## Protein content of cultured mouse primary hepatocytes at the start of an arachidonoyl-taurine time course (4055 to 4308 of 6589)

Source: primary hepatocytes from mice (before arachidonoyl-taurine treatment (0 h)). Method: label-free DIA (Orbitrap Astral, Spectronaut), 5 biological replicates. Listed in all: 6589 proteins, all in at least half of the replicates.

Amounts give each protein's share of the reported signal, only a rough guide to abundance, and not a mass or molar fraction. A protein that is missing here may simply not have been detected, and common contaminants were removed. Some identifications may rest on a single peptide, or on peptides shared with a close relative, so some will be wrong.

4055. Ints5 – Integrator complex subunit 5 [Q8CHT3]: 7.2 ppm
4056. Gmppb – Mannose-1-phosphate guanylyltransferase catalytic subunit beta [Q8BTZ7]: 7.2 ppm
4057. Irf9 – Interferon regulatory factor 9 [Q61179]: 7.2 ppm
4058. Exoc8 – Exocyst complex component 8 [Q6PGF7]: 7.2 ppm
4059. Cldn1 – Claudin-1 [O88551]: 7.2 ppm
4060. Phax – Phosphorylated adapter RNA export protein [Q9JJT9]: 7.2 ppm
4061. Pafah1b2 – Platelet-activating factor acetylhydrolase IB subunit alpha2 [Q61206]: 7.2 ppm
4062. Micu1 – Calcium uptake protein 1, mitochondrial [Q8VCX5]: 7.2 ppm
4063. Phip – PH-interacting protein [Q8VDD9]: 7.2 ppm
4064. Il1rap – Interleukin-1 receptor accessory protein [Q61730]: 7.2 ppm
4065. Sin3a – Paired amphipathic helix protein Sin3a [Q60520]: 7.2 ppm
4066. Zscan26 – Zinc finger and SCAN domain-containing protein 26 [Q5RJ54]: 7.2 ppm
4067. Rab11fip1 – Rab11 family-interacting protein 1 [Q9D620]: 7.2 ppm
4068. Kdm1a – Lysine-specific histone demethylase 1A [Q6ZQ88]: 7.2 ppm
4069. Chst13 – Carbohydrate sulfotransferase [D3Z6E3]: 7.2 ppm
4070. Ubqln2 – Ubiquilin-2 [Q9QZM0]: 7.2 ppm
4071. Eepd1 – Endonuclease/exonuclease/phosphatase family domain-containing protein 1 [Q3TGW2]: 7.2 ppm
4072. Ptcd1 – Pentatricopeptide repeat-containing protein 1, mitochondrial [Q8C2E4]: 7.1 ppm
4073. Itih1 – Inter-alpha-trypsin inhibitor heavy chain H1 [Q61702]: 7.1 ppm
4074. Gm12250 – Interferon-gamma-inducible GTPase 10 [Q0GUM3]: 7.1 ppm
4075. Entpd1 – Ectonucleoside triphosphate diphosphohydrolase 1 [P55772]: 7.1 ppm
4076. Ube2l6 – Ubiquitin/ISG15-conjugating enzyme E2 L6 [Q9QZU9]: 7.1 ppm
4077. Cyp2g1 – Cytochrome P450 [Q9WV19]: 7.1 ppm
4078. Ppwd1 – Peptidylprolyl isomerase domain and WD repeat-containing protein 1 [Q8CEC6]: 7.1 ppm
4079. Mrm3 – rRNA methyltransferase 3, mitochondrial [Q5ND52]: 7.1 ppm
4080. Dnajb1 – DnaJ homolog subfamily B member 1 [Q9QYJ3]: 7.1 ppm
4081. Ciz1 – CDKN1A interacting zinc finger protein 1 [Q8VEH2]: 7.1 ppm
4082. Fam50a – Protein FAM50A [Q9WV03]: 7.1 ppm
4083. Cacybp – Calcyclin-binding protein [Q9CXW3]: 7.1 ppm
4084. Mtfr1 – Mitochondrial fission regulator 1 [Q99MB2]: 7.1 ppm
4085. Dennd4c – DENN domain-containing protein 4C [A6H8H2]: 7.1 ppm
4086. 2310061I04Rik – RIKEN cDNA 2310061I04 gene [B8JJ69]: 7.1 ppm
4087. Ttc13 – Tetratricopeptide repeat domain 13 [A0A1L1SSC7]: 7.1 ppm
4088. Pogz – Pogo transposable element with ZNF domain [Q8BZH4]: 7.1 ppm
4089. Rsf1 – Remodeling and spacing factor 1 [E9PWW9]: 7.1 ppm
4090. Zranb2 – Zinc finger Ran-binding domain-containing protein 2 [Q9R020]: 7.1 ppm
4091. Snapin – SNARE-associated protein Snapin [Q9Z266]: 7.1 ppm
4092. Gle1 – mRNA export factor GLE1 [Q8R322]: 7.1 ppm
4093. Tns2 – Tensin-2 [Q8CGB6]: 7.1 ppm
4094. Stradb – STE20-related kinase adapter protein beta [Q8K4T3]: 7.1 ppm
4095. Fads3 – Fatty acid desaturase 3 [Q9JJE7]: 7.1 ppm
4096. Ciao1 – Probable cytosolic iron-sulfur protein assembly protein CIAO1 [Q99KN2]: 7.1 ppm
4097. Xpnpep1 – Xaa-Pro aminopeptidase 1 [Q6P1B1]: 7.1 ppm
4098. Mrpl20 – Large ribosomal subunit protein bL20m [Q9CQL4]: 7 ppm
4099. Abt1 – Activator of basal transcription 1 [Q9QYL7]: 7 ppm
4100. Angel2 – Protein angel homolog 2 [Q8K1C0]: 7 ppm
4101. Nop53 – Ribosome biogenesis protein NOP53 [Q8BK35]: 7 ppm
4102. Nfkb2 – Nuclear factor NF-kappa-B p100 subunit [Q9WTK5]: 7 ppm
4103. B3galt6 – Beta-1,3-galactosyltransferase 6 [Q91Z92]: 7 ppm
4104. Surf6 – Surfeit locus protein 6 [P70279]: 7 ppm
4105. Ccdc93 – Coiled-coil domain-containing protein 93 [Q7TQK5]: 7 ppm
4106. Ubap2 – Ubiquitin-associated protein 2 [Q91VX2]: 7 ppm
4107. Fbxo30 – F-box only protein 30 [Q8BJL1]: 7 ppm
4108. Klc2 – Kinesin light chain 2 [O88448]: 7 ppm
4109. Nkap – NF-kappa-B-activating protein [Q9D0F4]: 7 ppm
4110. Naa50 – N-alpha-acetyltransferase 50 [Q6PGB6]: 7 ppm
4111. Aoc3/Aoc2 – Amine oxidase [copper-containing] 3 [O70423]: 7 ppm, detected in 4 of 5
4112. Ugcg – Ceramide glucosyltransferase [O88693]: 7 ppm
4113. Scyl3 – Protein-associating with the carboxyl-terminal domain of ezrin [Q9DBQ7]: 7 ppm
4114. Brcc3 – Lys-63-specific deubiquitinase BRCC36 [P46737]: 7 ppm
4115. Cnot11 – CCR4-NOT transcription complex subunit 11 [Q9CWN7]: 7 ppm
4116. Las1l – Ribosomal biogenesis protein LAS1L [A2BE28]: 7 ppm
4117. Babam2 – BRISC and BRCA1-A complex member 2 [Q8K3W0]: 7 ppm
4118. Dysf – Dysferlin [Q9ESD7]: 7 ppm
4119. Gmpr2 – GMP reductase 2 [Q99L27]: 7 ppm
4120. Shoc2 – Leucine-rich repeat protein SHOC-2 [O88520]: 7 ppm
4121. Srd5a3 – Polyprenal reductase [Q9WUP4]: 7 ppm
4122. Tlr3 – Toll-like receptor 3 [Q99MB1]: 7 ppm
4123. Stim2 – Stromal interaction molecule 2 [P83093]: 7 ppm
4124. Add1 – Alpha-adducin [Q9QYC0]: 7 ppm
4125. Rab33b – Ras-related protein Rab-33B [O35963]: 7 ppm
4126. Virma – Protein virilizer homolog [A2AIV2]: 7 ppm
4127. Ngdn – Neuroguidin [Q9DB96]: 7 ppm
4128. Ghdc – GH3 domain-containing protein [Q99J23]: 7 ppm
4129. Brox – BRO1 domain-containing protein BROX [Q8K2Q7]: 6.9 ppm
4130. Minpp1 – Multiple inositol polyphosphate phosphatase 1 [Q9Z2L6]: 6.9 ppm
4131. Dido1 – Death-inducer obliterator 1 [Q8C9B9]: 6.9 ppm
4132. Jun – Transcription factor Jun [P05627]: 6.9 ppm
4133. Ash2l – Set1/Ash2 histone methyltransferase complex subunit ASH2 [Q91X20]: 6.9 ppm
4134. Gtf2f1 – General transcription factor IIF subunit 1 [Q3THK3]: 6.9 ppm
4135. Rpf1 – Ribosome production factor 1 [Q7TND5]: 6.9 ppm
4136. Ccnk – Cyclin-K [O88874]: 6.9 ppm
4137. Itgb2 – Integrin beta-2 [P11835]: 6.9 ppm
4138. Utp14a – U3 small nucleolar RNA-associated protein 14 homolog A [Q640M1]: 6.9 ppm
4139. Guk1 – Guanylate kinase [Q64520]: 6.9 ppm
4140. Urb2 – URB2 ribosome biogenesis 2 homolog (S. cerevisiae) [E9Q7L1]: 6.9 ppm
4141. Aacs – Acetoacetyl-CoA synthetase [Q9D2R0]: 6.9 ppm
4142. Pet117 – Protein PET117 homolog, mitochondrial [P0DJF2]: 6.9 ppm
4143. Tdg – G/T mismatch-specific thymine DNA glycosylase [P56581]: 6.9 ppm
4144. Arhgap21 – Rho GTPase-activating protein 21 [Q6DFV3]: 6.9 ppm
4145. Akr1e2 – 1,5-anhydro-D-fructose reductase [Q9DCT1]: 6.9 ppm
4146. Commd2 – COMM domain-containing protein 2 [Q8BXC6]: 6.9 ppm
4147. Dpp3 – Dipeptidyl peptidase 3 [Q99KK7]: 6.9 ppm
4148. Eif2b4 – Translation initiation factor eIF2B subunit delta [Q61749]: 6.9 ppm
4149. Pde12 – 2',5'-phosphodiesterase 12 [Q3TIU4]: 6.8 ppm
4150. Mbd3 – Methyl-CpG-binding domain protein 3 [Q9Z2D8]: 6.8 ppm
4151. Chlsn – Cholesin [Q9CXL3]: 6.8 ppm
4152. Ptk2 – Focal adhesion kinase 1 [P34152]: 6.8 ppm
4153. Nedd4 – E3 ubiquitin-protein ligase NEDD4 [P46935]: 6.8 ppm
4154. Pemt – Phosphatidylethanolamine N-methyltransferase [Q61907]: 6.8 ppm
4155. Atp2c1 – Calcium-transporting ATPase type 2C member 1 [Q80XR2]: 6.8 ppm
4156. Emg1 – Ribosomal RNA small subunit methyltransferase NEP1 [O35130]: 6.8 ppm
4157. Wdr74 – WD repeat-containing protein 74 [Q8VCG3]: 6.8 ppm
4158. Nudt9 – ADP-ribose pyrophosphatase, mitochondrial [Q8BVU5]: 6.8 ppm
4159. Slc23a1 – Solute carrier family 23 member 1 [Q9Z2J0]: 6.8 ppm
4160. Appl2 – DCC-interacting protein 13-beta [Q8K3G9]: 6.8 ppm
4161. Smndc1 – Survival of motor neuron-related-splicing factor 30 [Q8BGT7]: 6.8 ppm
4162. Dctn4 – Dynactin subunit 4 [Q8CBY8]: 6.8 ppm
4163. Camk1 – Calcium/calmodulin-dependent protein kinase type 1 [Q91YS8]: 6.8 ppm
4164. Arid1b – AT-rich interactive domain-containing protein 1B [E9Q4N7]: 6.8 ppm
4165. Pgm3 – Phosphoacetylglucosamine mutase [Q9CYR6]: 6.8 ppm
4166. Mme – Neprilysin [Q61391]: 6.8 ppm
4167. Pex39 – Peroxisomal biogenesis factor 39 [Q9D727]: 6.8 ppm
4168. Yap1 – Transcriptional coactivator YAP1 [P46938]: 6.7 ppm
4169. Vps11 – Vacuolar protein sorting-associated protein 11 homolog [Q91W86]: 6.7 ppm
4170. Bcl7c – B-cell CLL/lymphoma 7 protein family member C [O08664]: 6.7 ppm
4171. Cog1 – Conserved oligomeric Golgi complex subunit 1 [Q9Z160]: 6.7 ppm
4172. Osmr – Oncostatin-M-specific receptor subunit beta [O70458]: 6.7 ppm
4173. Thnsl2 – Threonine synthase-like 2 [Q80W22]: 6.7 ppm
4174. Mars2 – Methionine--tRNA ligase, mitochondrial [Q499X9]: 6.7 ppm
4175. Rcor1 – REST corepressor 1 [Q8CFE3]: 6.7 ppm
4176. Ints2 – Integrator complex subunit 2 [Q80UK8]: 6.7 ppm
4177. Adck2 – Uncharacterized aarF domain-containing protein kinase 2 [Q6NSR3]: 6.7 ppm
4178. Yipf6 – Protein YIPF6 [Q8BR70]: 6.7 ppm
4179. Tead1 – Transcriptional enhancer factor TEF-1 [P30051]: 6.7 ppm
4180. Tnfrsf10b – Tumor necrosis factor receptor superfamily member 10B [Q9QZM4]: 6.7 ppm
4181. Snx7 – Sorting nexin-7 [Q9CY18]: 6.7 ppm
4182. Pacs2 – Phosphofurin acidic cluster sorting protein 2 [Q3V3Q7]: 6.7 ppm
4183. Gpx7 – Glutathione peroxidase 7 [Q99LJ6]: 6.7 ppm
4184. Pygb – Glycogen phosphorylase, brain form [Q8CI94]: 6.7 ppm
4185. Lgals3 – Galectin-3 [P16110]: 6.7 ppm
4186. Ppil3 – Peptidyl-prolyl cis-trans isomerase-like 3 [Q9D6L8]: 6.7 ppm
4187. Polrmt – DNA-directed RNA polymerase, mitochondrial [Q8BKF1]: 6.7 ppm
4188. Rap2b – Ras-related protein Rap-2b [P61226]: 6.7 ppm
4189. Csrp3 – Cysteine and glycine-rich protein 3 [P50462]: 6.7 ppm
4190. Plscr2 – Phospholipid scramblase 2 [Q9DCW2]: 6.7 ppm
4191. Rfk – Riboflavin kinase [Q8CFV9]: 6.6 ppm
4192. Utp11 – Probable U3 small nucleolar RNA-associated protein 11 [Q9CZJ1]: 6.6 ppm
4193. Dnajb4 – DnaJ homolog subfamily B member 4 [Q9D832]: 6.6 ppm
4194. Atp6v0c – V-type proton ATPase 16 kDa proteolipid subunit c [P63082]: 6.6 ppm
4195. Duox2 – NAD(P)H oxidase (H2O2-forming) [A0A494BAW1]: 6.6 ppm
4196. Mnat1 – CDK-activating kinase assembly factor MAT1 [P51949]: 6.6 ppm
4197. Fndc3b – Fibronectin type III domain-containing protein 3B [Q6NWW9]: 6.6 ppm
4198. Ada – Adenosine deaminase [P03958]: 6.6 ppm
4199. Trim56 – E3 ubiquitin-protein ligase TRIM56 [Q80VI1]: 6.6 ppm
4200. Uck1 – Uridine-cytidine kinase 1 [P52623]: 6.6 ppm
4201. Lbp – Lipopolysaccharide-binding protein [Q61805]: 6.6 ppm
4202. Blvra – Biliverdin reductase A [Q9CY64]: 6.6 ppm
4203. Mlf2 – Myeloid leukemia factor 2 [Q99KX1]: 6.6 ppm
4204. Trappc13 – Trafficking protein particle complex subunit 13 [Q3TIR1]: 6.6 ppm
4205. COA4 – Cytochrome c oxidase assembly factor 4 homolog, mitochondrial [Q8BT51]: 6.6 ppm
4206. Scrn3 – Secernin-3 [Q3TMH2]: 6.6 ppm
4207. Reps1 – RalBP1-associated Eps domain-containing protein 1 [O54916]: 6.6 ppm
4208. Taf12 – Transcription initiation factor TFIID subunit 12 [Q8VE65]: 6.6 ppm
4209. Sgta – Small glutamine-rich tetratricopeptide repeat-containing protein alpha [Q8BJU0]: 6.6 ppm
4210. Nbr1 – Next to BRCA1 gene 1 protein [P97432]: 6.6 ppm
4211. Ggact – Gamma-glutamylaminecyclotransferase [Q923B0]: 6.6 ppm
4212. Rufy3 – Protein RUFY3 [Q9D394]: 6.6 ppm
4213. Arl5a – ADP-ribosylation factor-like protein 5A [Q80ZU0]: 6.6 ppm
4214. Gstm7 – Glutathione S-transferase Mu 7 [Q80W21]: 6.6 ppm
4215. Ifi204 – Interferon-activable protein 204 [P0DOV2]: 6.6 ppm
4216. Nudt5 – ADP-sugar pyrophosphatase [Q9JKX6]: 6.6 ppm
4217. Cbx5 – Chromobox protein homolog 5 [Q61686]: 6.6 ppm
4218. Mcrip1 – Mapk-regulated corepressor-interacting protein 1 [Q3UGS4]: 6.5 ppm
4219. Scrn2 – Secernin-2 [Q8VCA8]: 6.5 ppm
4220. Uqcc6 – Ubiquinol-cytochrome c reductase complex assembly factor 6 [Q8BTC1]: 6.5 ppm
4221. Crb3 – Protein crumbs homolog 3 [Q8QZT4]: 6.5 ppm
4222. Kctd12 – BTB/POZ domain-containing protein KCTD12 [Q6WVG3]: 6.5 ppm
4223. Ddx54 – ATP-dependent RNA helicase DDX54 [Q8K4L0]: 6.5 ppm
4224. Slc20a1 – Sodium-dependent phosphate transporter 1 [Q61609]: 6.5 ppm
4225. Cebpa – CCAAT/enhancer-binding protein alpha [P53566]: 6.5 ppm
4226. Maea – E3 ubiquitin-protein transferase MAEA [Q4VC33]: 6.5 ppm
4227. Q9D937 – Uncharacterized protein C11orf98 homolog: 6.5 ppm
4228. Yipf2 – Protein YIPF2 [Q99LP8]: 6.5 ppm
4229. Impdh1 – Inosine-5'-monophosphate dehydrogenase 1 [P50096]: 6.5 ppm
4230. Inip – SOSS complex subunit C [Q3TXT3]: 6.5 ppm
4231. Gabpa – GA-binding protein alpha chain [Q00422]: 6.5 ppm
4232. Tmppe – Transmembrane protein with metallophosphoesterase domain [D3Z286]: 6.5 ppm
4233. G6pdx – Glucose-6-phosphate 1-dehydrogenase X [Q00612]: 6.5 ppm
4234. 1700009N14Rik – GTP-binding nuclear protein Ran [Q14AA6]: 6.5 ppm
4235. Mtm1 – Myotubularin [Q9Z2C5]: 6.5 ppm
4236. C1rl – Complement C1r subcomponent-like protein [Q3UZ09]: 6.5 ppm
4237. Serpinf1 – Pigment epithelium-derived factor [P97298]: 6.5 ppm
4238. Akap17a – A-kinase anchoring protein 17A [A0AAA9WW07]: 6.5 ppm
4239. Rpp30 – Ribonuclease P protein subunit p30 [O88796]: 6.5 ppm
4240. Rpa3 – Replication protein A 14 kDa subunit [Q9CQ71]: 6.5 ppm
4241. Fam20a – Pseudokinase FAM20A [Q8CID3]: 6.5 ppm
4242. Exosc2 – Exosome complex component RRP4 [Q8VBV3]: 6.5 ppm
4243. Morc3 – MORC family CW-type zinc finger protein 3 [F7BJB9]: 6.5 ppm
4244. Mvk – Mevalonate kinase [Q9R008]: 6.5 ppm
4245. Nudt6 – Nucleoside diphosphate-linked moiety X motif 6 [Q8CH40]: 6.4 ppm
4246. Crkl – Crk-like protein [P47941]: 6.4 ppm
4247. Pdk4 – [Pyruvate dehydrogenase (acetyl-transferring)] kinase isozyme 4, mitochondrial [O70571]: 6.4 ppm
4248. Ankrd11 – Ankyrin repeat domain-containing protein 11 [E9Q4F7]: 6.4 ppm
4249. Serpind1 – Heparin cofactor 2 [P49182]: 6.4 ppm
4250. Med16 – Mediator of RNA polymerase II transcription subunit 16 [Q6PGF3]: 6.4 ppm
4251. Tm7sf3 – Transmembrane 7 superfamily member 3 [Q9CRG1]: 6.4 ppm
4252. Tprkb – EKC/KEOPS complex subunit Tprkb [Q8QZZ7]: 6.4 ppm
4253. Rfx1 – MHC class II regulatory factor RFX1 [P48377]: 6.4 ppm
4254. Arvcf – Splicing regulator ARVCF [P98203]: 6.4 ppm
4255. Usf1 – Upstream stimulatory factor 1 [Q61069]: 6.4 ppm
4256. Plvap – Plasmalemma vesicle-associated protein [Q91VC4]: 6.4 ppm
4257. Tmem192 – Transmembrane protein 192 [Q9CXT7]: 6.4 ppm
4258. Prcc – Papillary Renal Cell carcinoma (Translocation-associated) [Q9EQC8]: 6.4 ppm
4259. Jund – Transcription factor JunD [P15066]: 6.4 ppm
4260. Mrpl51 – Large ribosomal subunit protein mL51 [Q9CPY1]: 6.4 ppm
4261. Ppp1r7 – Protein phosphatase 1 regulatory subunit 7 [Q3UM45]: 6.4 ppm
4262. Senp3 – Sentrin-specific protease 3 [Q9EP97]: 6.4 ppm
4263. Wiz – Protein Wiz [O88286]: 6.4 ppm
4264. Sp1 – Transcription factor Sp1 [O89090]: 6.4 ppm
4265. Prkacb – cAMP-dependent protein kinase catalytic subunit beta [P68181]: 6.4 ppm
4266. Gtpbp10 – GTP-binding protein 10 [Q8K013]: 6.4 ppm
4267. Dmac2 – Distal membrane-arm assembly complex protein 2 [Q9D7K5]: 6.4 ppm
4268. Serpina10 – Protein Z-dependent protease inhibitor [Q8R121]: 6.4 ppm
4269. Ints6 – Integrator complex subunit 6 [Q6PCM2]: 6.4 ppm
4270. Tomm40l – Mitochondrial import receptor subunit TOM40B [Q9CZR3]: 6.4 ppm
4271. Angptl4 – Angiopoietin-related protein 4 [Q9Z1P8]: 6.4 ppm
4272. Rbm28 – RNA-binding protein 28 [Q8CGC6]: 6.4 ppm
4273. Sumf2 – Inactive C-alpha-formylglycine-generating enzyme 2 [Q8BPG6]: 6.4 ppm
4274. Tdrkh – Tudor and KH domain-containing protein [Q80VL1]: 6.3 ppm
4275. Fyb2 – FYN-binding protein 2 [A2A995]: 6.3 ppm
4276. Eif2b3 – Translation initiation factor eIF2B subunit gamma [B1AUN2]: 6.3 ppm
4277. Crp – C-reactive protein [P14847]: 6.3 ppm
4278. Hypk – Huntingtin-interacting protein K [Q9CR41]: 6.3 ppm
4279. Arl3 – ADP-ribosylation factor-like protein 3 [Q9WUL7]: 6.3 ppm
4280. Mtmr3 – Phosphatidylinositol-3,5-bisphosphate 3-phosphatase MTMR3 [Q8K296]: 6.3 ppm
4281. Galt – Galactose-1-phosphate uridylyltransferase [Q03249]: 6.3 ppm
4282. Stat2 – Signal transducer and activator of transcription 2 [Q9WVL2]: 6.3 ppm
4283. Utp25 – U3 small nucleolar RNA-associated protein 25 homolog [Q8BTT6]: 6.3 ppm
4284. Dgcr8 – Microprocessor complex subunit DGCR8 [Q9EQM6]: 6.3 ppm
4285. Cyp2d34 – Cytochrome P450 [L7N463]: 6.3 ppm, detected in 4 of 5
4286. Ormdl3 – ORM1-like protein 3 [Q9CPZ6]: 6.3 ppm
4287. Eri3 – ERI1 exoribonuclease 3 [Q8C460]: 6.3 ppm
4288. Ocln – Occludin [Q61146]: 6.3 ppm
4289. Lamc1 – Laminin subunit gamma-1 [P02468]: 6.3 ppm
4290. Dhx8 – ATP-dependent RNA helicase DHX8 [A2A4P0]: 6.3 ppm
4291. Ifnar2 – Interferon alpha/beta receptor 2 [O35664]: 6.3 ppm
4292. Sh3bgrl – Adapter Sh3bgrl [Q9JJU8]: 6.3 ppm
4293. Zscan21 – Zinc finger and SCAN domain-containing protein 21 [Q07231]: 6.3 ppm
4294. Grtp1 – Growth hormone-regulated TBC protein 1 [Q9D3N8]: 6.3 ppm
4295. Atg9a – Autophagy-related protein 9A [Q68FE2]: 6.3 ppm
4296. Cpne2 – Copine-2 [P59108]: 6.3 ppm
4297. Znf512 – Zinc finger protein 512 [Q69Z99]: 6.3 ppm
4298. Polr1e – DNA-directed RNA polymerase I subunit RPA49 [Q8K202]: 6.3 ppm
4299. Zbtb21 – Zinc finger and BTB domain containing 21 [G3X9A3]: 6.3 ppm
4300. Cdh5 – Cadherin-5 [P55284]: 6.3 ppm
4301. Pi4k2b – Phosphatidylinositol 4-kinase type 2-beta [Q8CBQ5]: 6.2 ppm
4302. Ddx50 – ATP-dependent RNA helicase DDX50 [Q99MJ9]: 6.2 ppm
4303. Rmc1 – Regulator of MON1-CCZ1 complex [Q8VC42]: 6.2 ppm
4304. Gyg1 – Glycogenin-1 [Q9R062]: 6.2 ppm
4305. Sh3gl1 – Endophilin-A2 [Q62419]: 6.2 ppm
4306. D2hgdh – D-2-hydroxyglutarate dehydrogenase, mitochondrial [Q8CIM3]: 6.2 ppm
4307. Med10 – Mediator of RNA polymerase II transcription subunit 10 [Q9CXU0]: 6.2 ppm
4308. Riok3 – Serine/threonine-protein kinase RIO3 [Q9DBU3]: 6.2 ppm